== Gly-Tyr-Ala ==

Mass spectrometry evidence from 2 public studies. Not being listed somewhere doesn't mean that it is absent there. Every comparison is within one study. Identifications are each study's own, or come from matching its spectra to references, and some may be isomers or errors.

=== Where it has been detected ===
jejunum lumen (Homo sapiens) [1 study]
small intestine lumen (microbial community with Homo sapiens) [1 study]
stool (microbial community with Homo sapiens) [1 study]